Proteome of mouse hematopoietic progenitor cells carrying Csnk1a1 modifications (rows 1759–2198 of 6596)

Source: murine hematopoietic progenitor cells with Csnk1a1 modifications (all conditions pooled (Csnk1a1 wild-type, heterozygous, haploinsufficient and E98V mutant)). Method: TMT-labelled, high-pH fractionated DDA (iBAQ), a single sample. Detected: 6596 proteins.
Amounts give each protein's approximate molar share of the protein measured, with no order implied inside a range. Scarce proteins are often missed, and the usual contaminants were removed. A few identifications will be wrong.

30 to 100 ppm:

| symbol | description |
| --- | --- |
| Aamp | Angio-associated migratory cell protein |
| Aarsd1 | Alanyl-tRNA editing protein Aarsd1 |
| Acaca | Acetyl-CoA carboxylase 1 |
| Acadvl | Very long-chain specific acyl-CoA dehydrogenase, mitochondrial |
| Acbd3 | Golgi resident protein GCP60 |
| Acin1 | Apoptotic chromatin condensation inducer in the nucleus |
| Aco1 | Cytoplasmic aconitate hydratase |
| Acsl1 | Long-chain-fatty-acid--CoA ligase 1 |
| Acsl3 | Fatty acid CoA ligase Acsl3 |
| Acsl4 | Long-chain-fatty-acid--CoA ligase 4 |
| Actn1 | Alpha-actinin-1 |
| Actr1b | Beta-centractin |
| Acy1 | Aminoacylase-1 |
| Adam10 | Disintegrin and metalloproteinase domain-containing protein 10 |
| Adgrg3 | Adhesion G protein-coupled receptor G3 |
| Adprh | ADP-ribosylhydrolase ARH1 |
| Afg3l2 | Mitochondrial inner membrane m-AAA protease component AFG3L2 |
| Aga | N(4)-(beta-N-acetylglucosaminyl)-L-asparaginase |
| Aldh1b1 | Aldehyde dehydrogenase X, mitochondrial |
| Aldh4a1 | Delta-1-pyrroline-5-carboxylate dehydrogenase, mitochondrial |
| Ankrd13a | Ankyrin repeat domain-containing protein 13A |
| Ankrd44 | Serine/threonine-protein phosphatase 6 regulatory ankyrin repeat subunit B |
| Aqr | RNA helicase aquarius |
| Arhgap18 | Rho GTPase-activating protein 18 |
| Arhgap45 | Rho GTPase-activating protein 45 |
| Arhgef6 | Rho guanine nucleotide exchange factor 6 |
| Arl2 | ADP-ribosylation factor-like protein 2 |
| Armc10 | Armadillo repeat-containing protein 10 |
| Atl2 | Atlastin-2 |
| Atp13a1 | Endoplasmic reticulum transmembrane helix translocase |
| Atp2b4 | Plasma membrane calcium-transporting ATPase 4 |
| Atp6ap1 | V-type proton ATPase subunit S1 |
| Aup1 | Lipid droplet-regulating VLDL assembly factor AUP1 |
| B4galnt1 | Beta-1,4 N-acetylgalactosaminyltransferase 1 |
| Bag1 | BAG family molecular chaperone regulator 1 |
| Bag6 | Large proline-rich protein BAG6 |
| Basp1 | Brain acid soluble protein 1 |
| Bpnt2 | Golgi-resident adenosine 3',5'-bisphosphate 3'-phosphatase |
| Brd3 | Bromodomain-containing protein 3 |
| Bud31 | Protein BUD31 homolog |
| Calcrl | Calcitonin gene-related peptide type 1 receptor |
| Capn1 | Calpain-1 catalytic subunit |
| Carm1 | Histone-arginine methyltransferase CARM1 |
| Cars1 | Cysteine--tRNA ligase, cytoplasmic |
| Casp8 | Caspase-8 |
| Ccdc12 | Coiled-coil domain-containing protein 12 |
| Ccdc124 | Coiled-coil domain-containing protein 124 |
| Cd1d1/Cd1d2 | Antigen-presenting glycoprotein CD1d1 |
| Cd48 | CD48 antigen |
| Cd68 | Macrosialin |
| Cdc16 | Cell division cycle protein 16 homolog |
| Cdc26 | Anaphase-promoting complex subunit CDC26 |
| Cebpg | CCAAT/enhancer-binding protein gamma |
| Cenpa | Histone H3-like centromeric protein A |
| Cep55 | Centrosomal protein of 55 kDa |
| Cetn3 | Centrin-3 |
| Chaf1b | Chromatin assembly factor 1 subunit B |
| Chd3 | Chromodomain helicase DNA binding protein 3 |
| Cherp | Calcium homeostasis endoplasmic reticulum protein |
| Chlsn | Cholesin |
| Chtop | Chromatin target of PRMT1 protein |
| Cldn11 | Claudin-11 |
| Clec12a | C-type lectin domain family 12 member A |
| Clpx | ATP-dependent clpX-like chaperone, mitochondrial |
| Cnbp | CCHC-type zinc finger nucleic acid binding protein |
| Cnot1 | CCR4-NOT transcription complex subunit 1 |
| Cnpy3 | Protein canopy homolog 3 |
| Commd6 | COMM domain-containing protein 6 |
| Copg1 | Coatomer subunit gamma-1 |
| Copg2 | Coatomer subunit gamma-2 |
| Cops3 | COP9 signalosome complex subunit 3 |
| Cops4 | COP9 signalosome complex subunit 4 |
| Cops5 | COP9 signalosome complex subunit 5 |
| Coq9 | Ubiquinone biosynthesis protein COQ9, mitochondrial |
| Cox17 | Cytochrome c oxidase copper chaperone |
| Cox7a1 | Cytochrome c oxidase subunit 7A1, mitochondrial |
| Cpsf3 | Cleavage and polyadenylation specificity factor subunit 3 |
| Cpt2 | Carnitine O-palmitoyltransferase 2, mitochondrial |
| Crkl | Crk-like protein |
| Crlf3 | Cytokine receptor-like factor 3 |
| Cstf3 | Cleavage stimulation factor subunit 3 |
| Ctps2 | CTP synthase 2 |
| Ctsc | Dipeptidyl peptidase 1 |
| Cul3 | Cullin-3 |
| Cwc22 | Pre-mRNA-splicing factor CWC22 homolog |
| Cyfip1 | Cytoplasmic FMR1-interacting protein 1 |
| Cyfip2 | Cytoplasmic FMR1-interacting protein 2 |
| Cyp20a1 | Cytochrome P450 20A1 |
| Czib | CXXC motif containing zinc binding protein |
| D8Ertd738e | Leydig cell tumor 10 kDa protein homolog |
| Dab2 | Disabled homolog 2 |
| Dap | Death-associated protein 1 |
| Dbt | Lipoamide acyltransferase component of branched-chain alpha-keto acid dehydrogenase complex, mitochondrial |
| Dcaf7 | DDB1- and CUL4-associated factor 7 |
| Dctpp1 | dCTP pyrophosphatase 1 |
| Ddx27 | Probable ATP-dependent RNA helicase DDX27 |
| Denr | Density-regulated protein |
| Dgkz | Diacylglycerol kinase zeta |
| Dhodh | Dihydroorotate dehydrogenase (quinone), mitochondrial |
| Dhrs4 | Dehydrogenase/reductase SDR family member 4 |
| Diaph1 | Protein diaphanous homolog 1 |
| Dis3 | Exosome complex exonuclease RRP44 |
| Dmac1 | Distal membrane-arm assembly complex protein 1 |
| Dnaja3 | DnaJ homolog subfamily A member 3, mitochondrial |
| Dnpep | Aspartyl aminopeptidase |
| Dock11 | Dedicator of cytokinesis protein 11 |
| Dock8 | Dedicator of cytokinesis protein 8 |
| Dohh | Deoxyhypusine hydroxylase |
| Dok3 | Docking protein 3 |
| Ebna1bp2 | Probable rRNA-processing protein EBP2 |
| Eef2k | Eukaryotic elongation factor 2 kinase |
| Eif2a | Eukaryotic translation initiation factor 2A |
| Eif4ebp2 | Eukaryotic translation initiation factor 4E-binding protein 2 |
| Elp2 | Elongator complex protein 2 |
| Emc10 | ER membrane protein complex subunit 10 |
| Endod1 | Endonuclease domain-containing 1 protein |
| Epb41l2 | Band 4.1-like protein 2 |
| Ewsr1 | RNA-binding protein EWS |
| Exosc4 | Exosome complex component RRP41 |
| Exosc8 | Exosome complex component RRP43 |
| Faf1 | FAS-associated factor 1 |
| Fam136a | Protein FAM136A |
| Fam98a | Protein FAM98A |
| Flii | Protein flightless-1 homolog |
| Fxr2 | RNA-binding protein FXR2 |
| G3bp2 | Ras GTPase-activating protein-binding protein 2 |
| Gabarapl2 | Gamma-aminobutyric acid receptor-associated protein-like 2 |
| Gabpa | GA-binding protein alpha chain |
| Gcat | 2-amino-3-ketobutyrate coenzyme A ligase, mitochondrial |
| Gfus | GDP-L-fucose synthase |
| Glg1 | Golgi apparatus protein 1 |
| Gng5 | Guanine nucleotide-binding protein G(I)/G(S)/G(O) subunit gamma-5 |
| Golt1b | Vesicle transport protein GOT1B |
| Got1 | Aspartate aminotransferase, cytoplasmic |
| Gpd1l | Glycerol-3-phosphate dehydrogenase 1-like protein |
| Grcc10 | Protein C10 |
| Grk2 | Beta-adrenergic receptor kinase 1 |
| Gtf2b | Transcription initiation factor IIB |
| Gtf2f1 | General transcription factor IIF subunit 1 |
| Gtpbp1 | GTP-binding protein 1 |
| Gys1 | Glycogen [starch] synthase, muscle |
| H6pd | GDH/6PGL endoplasmic bifunctional protein |
| Hacd2 | Very-long-chain (3R)-3-hydroxyacyl-CoA dehydratase 2 |
| Hcfc1 | Host cell factor 1 |
| Heatr1 | HEAT repeat-containing protein 1 |
| Hells | Lymphocyte-specific helicase |
| Hexb | Beta-hexosaminidase subunit beta |
| Higd1a | HIG1 domain family member 1A, mitochondrial |
| Hmgcl | Hydroxymethylglutaryl-CoA lyase, mitochondrial |
| Hspbp1 | Hsp70-binding protein 1 |
| Htra2 | Serine protease HTRA2, mitochondrial |
| Icam2 | Intercellular adhesion molecule 2 |
| Ilkap | Integrin-linked kinase-associated serine/threonine phosphatase 2C |
| Inpp5d | Phosphatidylinositol 3,4,5-trisphosphate 5-phosphatase 1 |
| Iqgap3 | IQ motif containing GTPase activating protein 3 |
| Irf2bp2 | Interferon regulatory factor 2-binding protein 2 |
| Iscu | Iron-sulfur cluster assembly enzyme ISCU |
| Isoc2a | Isochorismatase domain-containing protein 2A |
| Isyna1 | Inositol-3-phosphate synthase 1 |
| Itga4 | Integrin alpha-4 |
| Itgb2 | Integrin beta-2 |
| Jpt2 | Jupiter microtubule associated homolog 2 |
| Kdm1a | Lysine-specific histone demethylase 1A |
| Kdsr | 3-ketodihydrosphingosine reductase |
| Kpna2 | Importin subunit alpha-1 |
| Kpna6 | Importin subunit alpha-7 |
| Lamtor1 | Ragulator complex protein LAMTOR1 |
| Lamtor2 | Ragulator complex protein LAMTOR2 |
| Larp7 | La-related protein 7 |
| Las1l | Ribosomal biogenesis protein LAS1L |
| Lgals3bp | Galectin-3-binding protein |
| Limd2 | LIM domain-containing protein 2 |
| Llph | Protein LLP homolog |
| Lnpk | Endoplasmic reticulum junction formation protein lunapark |
| Lrrc47 | Leucine-rich repeat-containing protein 47 |
| Lsm14a | Protein LSM14 homolog A |
| Lsm6 | U6 snRNA-associated Sm-like protein LSm6 |
| Lsm7 | U6 snRNA-associated Sm-like protein LSm7 |
| Lyn | Tyrosine-protein kinase Lyn |
| Lypla1 | Acyl-protein thioesterase 1 |
| Lyz2/Lyz1 | Lysozyme C-2 |
| Lzic | Protein LZIC |
| Mafk | Transcription factor MafK |
| Mboat7 | Membrane-bound acylglycerophosphatidylinositol O-acyltransferase MBOAT7 |
| Mcfd2 | Multiple coagulation factor deficiency protein 2 homolog |
| Mcmbp | Mini-chromosome maintenance complex-binding protein |
| Mcpt8 | Mast cell protease 8 |
| Mcu | Calcium uniporter protein, mitochondrial |
| Meaf6 | Chromatin modification-related protein MEAF6 |
| Mecr | Enoyl-[acyl-carrier-protein] reductase, mitochondrial |
| Memo1 | Protein MEMO1 |
| Mfap1b/Mfap1a | Microfibrillar-associated protein 1B |
| Mfge8 | Lactadherin |
| Mfsd10 | Major facilitator superfamily domain-containing protein 10 |
| Mical1 | [F-actin]-monooxygenase MICAL1 |
| Micos10 | MICOS complex subunit Mic10 |
| Mix23 | Protein MIX23 |
| Mmut | Methylmalonyl-CoA mutase, mitochondrial |
| Mob2 | MOB kinase activator 2 |
| Mpc1 | Mitochondrial pyruvate carrier 1 |
| Mre11 | Double-strand break repair protein MRE11 |
| Mrfap1 | MORF4 family-associated protein 1 |
| Mrpl11 | Large ribosomal subunit protein uL11m |
| Mrpl13 | Large ribosomal subunit protein uL13m |
| Mrpl14 | Large ribosomal subunit protein uL14m |
| Mrpl16 | Large ribosomal subunit protein uL16m |
| Mrpl17 | Large ribosomal subunit protein bL17m |
| Mrpl18 | Large ribosomal subunit protein uL18m |
| Mrpl19 | Large ribosomal subunit protein bL19m |
| Mrpl2 | Large ribosomal subunit protein uL2m |
| Mrpl23 | Large ribosomal subunit protein uL23m |
| Mrpl27 | Large ribosomal subunit protein bL27m |
| Mrpl3 | Large ribosomal subunit protein uL3m |
| Mrpl39 | Large ribosomal subunit protein mL39 |
| Mrpl4 | Large ribosomal subunit protein uL4m |
| Mrpl40 | Large ribosomal subunit protein mL40 |
| Mrpl45 | Large ribosomal subunit protein mL45 |
| Mrpl46 | Large ribosomal subunit protein mL46 |
| Mrpl57 | Large ribosomal subunit protein mL63 |
| Mrpl58 | Large ribosomal subunit protein mL62 |
| Mrpl9 | Large ribosomal subunit protein bL9m |
| Mrps11 | Small ribosomal subunit protein uS11m |
| Mrps12 | Small ribosomal subunit protein uS12m |
| Mrps14 | Small ribosomal subunit protein uS14m |
| Mrps15 | Small ribosomal subunit protein uS15m |
| Mrps2 | Small ribosomal subunit protein uS2m |
| Mrps30 | Large ribosomal subunit protein mL65 |
| Mrps31 | Small ribosomal subunit protein mS31 |
| Mrps5 | Small ribosomal subunit protein uS5m |
| Mrps9 | Small ribosomal subunit protein uS9m |
| Msmo1 | Methylsterol monooxygenase 1 |
| Mtnd1 | NADH-ubiquinone oxidoreductase chain 1 |
| Mtx1 | Metaxin-1 |
| Mycbp | c-Myc-binding protein |
| Myef2 | Myelin expression factor 2 |
| Myg1 | MYG1 exonuclease |
| Myo5a | Unconventional myosin-Va |
| Naa12 | N-terminal amino-acid N(alpha)-acetyltransferase NatA |
| Naa16 | N-alpha-acetyltransferase 16, NatA auxiliary subunit |
| Napsa | Napsin-A |
| Naxd | ATP-dependent (S)-NAD(P)H-hydrate dehydratase |
| Naxe | NAD(P)H-hydrate epimerase |
| Ncapg | Non-SMC condensin I complex, subunit G |
| Ndrg1 | Protein NDRG1 |
| Ndufv3 | NADH dehydrogenase [ubiquinone] flavoprotein 3, mitochondrial |
| Nob1 | RNA-binding protein NOB1 |
| Noc2l | Nucleolar complex protein 2 homolog |
| Nol11 | Nucleolar protein 11 |
| Nosip | Nitric oxide synthase-interacting protein |
| Npepps | Puromycin-sensitive aminopeptidase |
| Nploc4 | Nuclear protein localization protein 4 homolog |
| Nptn | Neuroplastin |
| Nrm | Nurim |
| Nub1 | NEDD8 ultimate buster 1 |
| Nubp2 | Cytosolic Fe-S cluster assembly factor NUBP2 |
| Nudt3 | Diphosphoinositol polyphosphate phosphohydrolase 1 |
| Nup133 | Nuclear pore complex protein Nup133 |
| Nup205 | Nucleoporin 205 |
| Nup35 | Nucleoporin NUP35 |
| Nup50 | Nuclear pore complex protein Nup50 |
| Nup98 | Nuclear pore complex protein Nup98-Nup96 |
| Nvl | Nuclear valosin-containing protein-like |
| Nxt1 | NTF2-related export protein 1 |
| Opa1 | Dynamin-like GTPase OPA1, mitochondrial |
| Oxsr1 | Serine/threonine-protein kinase OSR1 |
| Pals2 | Protein PALS2 |
| Paox | Peroxisomal N(1)-acetyl-spermine/spermidine oxidase |
| Papss1 | Bifunctional 3'-phosphoadenosine 5'-phosphosulfate synthase 1 |
| Pbk | Lymphokine-activated killer T-cell-originated protein kinase |
| Pcbd2 | Pterin-4-alpha-carbinolamine dehydratase 2 |
| Pdcd11 | Protein RRP5 homolog |
| Pde6d | Retinal rod rhodopsin-sensitive cGMP 3',5'-cyclic phosphodiesterase subunit delta |
| Pdhx | Pyruvate dehydrogenase protein X component, mitochondrial |
| Pdk1 | [Pyruvate dehydrogenase (acetyl-transferring)] kinase isozyme 1, mitochondrial |
| Pdk3 | [Pyruvate dehydrogenase (acetyl-transferring)] kinase isozyme 3, mitochondrial |
| Pdxdc1 | Pyridoxal-dependent decarboxylase domain-containing protein 1 |
| Pdxk | Pyridoxal kinase |
| Pef1 | Peflin |
| Pelp1 | Proline-, glutamic acid- and leucine-rich protein 1 |
| Pfdn4 | Prefoldin subunit 4 |
| Pgam5 | Serine/threonine-protein phosphatase PGAM5, mitochondrial |
| Pik3ap1 | Phosphoinositide 3-kinase adapter protein 1 |
| Pin1 | Peptidyl-prolyl cis-trans isomerase NIMA-interacting 1 |
| Pin4 | Peptidyl-prolyl cis-trans isomerase NIMA-interacting 4 |
| Pitpna | Phosphatidylinositol transfer protein alpha isoform |
| Pkn1 | Serine/threonine-protein kinase N1 |
| Pla2g15 | Lysosomal phospholipase A and acyltransferase |
| Pla2g4a | Cytosolic phospholipase A2 |
| Plbd2 | Putative phospholipase B-like 2 |
| Plec | Plectin |
| Plod2 | Procollagen-lysine,2-oxoglutarate 5-dioxygenase 2 |
| Plrg1 | Pleiotropic regulator 1 |
| Pnpt1 | Polyribonucleotide nucleotidyltransferase 1, mitochondrial |
| Poldip3 | Polymerase delta-interacting protein 3 |
| Polr2a | DNA-directed RNA polymerase II subunit RPB1 |
| Polr2b | DNA-directed RNA polymerase II subunit RPB2 |
| Polr2g | DNA-directed RNA polymerase II subunit RPB7 |
| Ppp1r8 | Nuclear inhibitor of protein phosphatase 1 |
| Preb | Guanine nucleotide-exchange factor SEC12 |
| Prkag1 | 5'-AMP-activated protein kinase subunit gamma-1 |
| Prkar2a | cAMP-dependent protein kinase type II-alpha regulatory subunit |
| Prkar2b | cAMP-dependent protein kinase type II-beta regulatory subunit |
| Prorsd1 | Prolyl-tRNA synthetase associated domain-containing protein 1 |
| Prpf3 | U4/U6 small nuclear ribonucleoprotein Prp3 |
| Prpf38b | Pre-mRNA-splicing factor 38B |
| Prpf4 | U4/U6 small nuclear ribonucleoprotein Prp4 |
| Prpsap2 | Phosphoribosyl pyrophosphate synthase-associated protein 2 |
| Prrc1 | Protein PRRC1 |
| Psme3ip1 | PSME3-interacting protein |
| Psmg1 | Proteasome assembly chaperone 1 |
| Ptcd3 | Small ribosomal subunit protein mS39 |
| Ptgr1 | Prostaglandin reductase 1 |
| Ptgr3 | Prostaglandin reductase-3 |
| Purb | Transcriptional regulator protein Pur-beta |
| Pus1 | Pseudouridylate synthase 1 homolog |
| Pus7 | Pseudouridylate synthase 7 homolog |
| Pycr1 | Pyrroline-5-carboxylate reductase 1, mitochondrial |
| Pym1 | Partner of Y14 and mago |
| Q91WE4 | UPF0729 protein C18orf32 homolog |
| Rab21 | Ras-related protein Rab-21 |
| Rab31 | Ras-related protein Rab-31 |
| Rab43 | Ras-related protein Rab-43 |
| Rab44 | Ras-related protein Rab-44 |
| Rab5if | GEL complex subunit OPTI |
| Rad21 | Double-strand-break repair protein rad21 homolog |
| Ranbp2 | E3 SUMO-protein ligase RanBP2 |
| Rasgrp2 | RAS guanyl-releasing protein 2 |
| Rassf2 | Ras association domain-containing protein 2 |
| Raver1 | Ribonucleoprotein PTB-binding 1 |
| Rbm12 | RNA-binding protein 12 |
| Rbm17 | Splicing factor 45 |
| Rbm22 | Pre-mRNA-splicing factor RBM22 |
| Rbm28 | RNA-binding protein 28 |
| Rbpj | Recombining binding protein suppressor of hairless |
| Rbpms | RNA-binding protein with multiple splicing |
| Rcl1 | RNA 3'-terminal phosphate cyclase-like protein |
| Rcor1 | REST corepressor 1 |
| Rdh11 | Retinol dehydrogenase 11 |
| Rexo2 | Oligoribonuclease, mitochondrial |
| Rgn | Regucalcin |
| Riox2 | Ribosomal oxygenase 2 |
| Rnf130 | E3 ubiquitin-protein ligase RNF130 |
| Rnf2 | E3 ubiquitin-protein ligase RING2 |
| Rpia | Ribose-5-phosphate isomerase |
| Rps6ka5 | Ribosomal protein S6 kinase alpha-5 |
| Rrm2 | Ribonucleoside-diphosphate reductase subunit M2 |
| Rrs1 | Ribosome biogenesis regulatory protein homolog |
| Rsl24d1 | Probable ribosome biogenesis protein RLP24 |
| RtcA | RNA 3'-terminal phosphate cyclase |
| Rtn1 | Reticulon-1 |
| S100a1 | Protein S100-A1 |
| Safb2 | Scaffold attachment factor B2 |
| Sart3 | Spliceosome associated factor 3, U4/U6 recycling protein |
| Scd2/Scd3/Scd1 | Stearoyl-CoA desaturase 2 |
| Scfd1 | Sec1 family domain-containing protein 1 |
| Scly | Selenocysteine lyase |
| Sdf4 | 45 kDa calcium-binding protein |
| Sec23ip | SEC23-interacting protein |
| Selenbp1/Selenbp2 | Methanethiol oxidase |
| Selenot | Thioredoxin reductase-like selenoprotein T |
| Sgpl1 | Sphingosine-1-phosphate lyase 1 |
| Sigirr | Single Ig IL-1-related receptor |
| Slc38a1 | Sodium-coupled neutral amino acid symporter 1 |
| Slc38a2 | Sodium-coupled neutral amino acid symporter 2 |
| Slk | STE20-like serine/threonine-protein kinase |
| Smarca2 | SWI/SNF-related matrix-associated actin-dependent regulator of chromatin subfamily A member 2 |
| Snap29 | Synaptosomal-associated protein 29 |
| Snf8 | Vacuolar-sorting protein SNF8 |
| Snx9 | Sorting nexin-9 |
| Son | Protein SON |
| Srgn | Serglycin |
| Srp9 | Signal recognition particle 9 kDa protein |
| Srpk1 | SRSF protein kinase 1 |
| Srrm1 | Serine/arginine repetitive matrix protein 1 |
| Ssu72 | RNA polymerase II subunit A C-terminal domain phosphatase SSU72 |
| Stag2 | Cohesin subunit SA-2 |
| Stat3 | Signal transducer and activator of transcription 3 |
| Steap3 | Metalloreductase STEAP3 |
| Sting1 | Stimulator of interferon genes protein |
| Stk38 | Serine/threonine-protein kinase 38 |
| Stub1 | E3 ubiquitin-protein ligase CHIP |
| Stxbp2 | Syntaxin-binding protein 2 |
| Supt4h1b/Supt4h1a | Transcription elongation factor SPT4-B |
| Svip | Small VCP/p97-interacting protein |
| Swap70 | Switch-associated protein 70 |
| Tamm41 | Phosphatidate cytidylyltransferase, mitochondrial |
| Taok3 | Serine/threonine-protein kinase TAO3 |
| Tbl1x | F-box-like/WD repeat-containing protein TBL1X |
| Tbl1xr1 | F-box-like/WD repeat-containing protein TBL1XR1 |
| Tbrg4 | FAST kinase domain-containing protein 4 |
| Tcirg1 | V-type proton ATPase subunit a |
| Thoc7 | THO complex subunit 7 homolog |
| Timm17b | Mitochondrial import inner membrane translocase subunit Tim17-B |
| Timm21 | Mitochondrial import inner membrane translocase subunit Tim21 |
| Timm8b | Mitochondrial import inner membrane translocase subunit Tim8 B |
| Tln2 | Talin-2 |
| Tmed1 | Transmembrane emp24 domain-containing protein 1 |
| Tmem11 | Transmembrane protein 11, mitochondrial |
| Tmem165 | Putative divalent cation/proton antiporter TMEM165 |
| Tor1aip1 | Torsin-1A-interacting protein 1 |
| Tpp2 | Tripeptidyl-peptidase 2 |
| Tram1 | Translocating chain-associated membrane protein 1 |
| Trip13 | Pachytene checkpoint protein 2 homolog |
| Trnt1 | CCA tRNA nucleotidyltransferase 1, mitochondrial |
| Tsc22d2 | TSC22 domain family protein 2 |
| Tsr1 | Pre-rRNA-processing protein TSR1 homolog |
| Txn2 | Thioredoxin, mitochondrial |
| Txndc17 | Thioredoxin domain-containing protein 17 |
| Uba6 | Ubiquitin-like modifier-activating enzyme 6 |
| Ube2d3/Ube2d2/Ube2d2b | Ubiquitin-conjugating enzyme E2 D3 |
| Ube2e1 | Ubiquitin-conjugating enzyme E2 E1 |
| Ube2g1 | Ubiquitin-conjugating enzyme E2 G1 |
| Ubl4a | Ubiquitin-like protein 4A |
| Ubxn4 | UBX domain-containing protein 4 |
| Uck2 | Uridine-cytidine kinase 2 |
| Uhrf1 | E3 ubiquitin-protein ligase UHRF1 |
| Uqcc2 | Ubiquinol-cytochrome c reductase complex assembly factor 2 |
| Urod | Uroporphyrinogen decarboxylase |
| Usp39 | Ubiquitin carboxyl-terminal hydrolase 39 |
| Usp7 | Ubiquitin carboxyl-terminal hydrolase 7 |
| Utp15 | U3 small nucleolar RNA-associated protein 15 homolog |
| Utp4 | U3 small nucleolar RNA-associated protein 4 homolog |
| Utp6 | U3 small nucleolar RNA-associated protein 6 homolog |
| Vma22 | Vacuolar ATPase assembly protein VMA22 |
| Vps26b | Vacuolar protein sorting-associated protein 26B |
| Vps36 | Vacuolar protein-sorting-associated protein 36 |
| Wdr3 | WD repeat-containing protein 3 |
| Wdr36 | WD repeat domain 36 |
| Wdr46 | WD repeat-containing protein 46 |
| Wdr77 | Methylosome protein WDR77 |
| Xab2 | Pre-mRNA-splicing factor SYF1 |
| Xpnpep1 | Xaa-Pro aminopeptidase 1 |
| Xpo5 | Exportin-5 |
| Yif1b | Protein YIF1B |
| Ykt6 | Synaptobrevin homolog YKT6 |
| Yme1l1 | ATP-dependent zinc metalloprotease YME1L1 |
| Ythdf3 | YTH domain-containing family protein 3 |
| Zc3h15 | Zinc finger CCCH domain-containing protein 15 |
| Zmat2 | Zinc finger matrin-type protein 2 |
| Zwint | Outer kinetochore KNL1 complex subunit ZWINT |